Neurospora crassa NCU02753 – WD repeat-containing protein [Q7SCY1]

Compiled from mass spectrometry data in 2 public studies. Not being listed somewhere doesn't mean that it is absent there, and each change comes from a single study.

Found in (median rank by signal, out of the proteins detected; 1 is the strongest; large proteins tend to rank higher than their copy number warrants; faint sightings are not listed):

  conidia [rank 2000 of 3600 (1 study)]
  cultured cells [rank 2300 of 3600 (1 study)]
  mycelium [rank 2400 of 3600 (1 study)]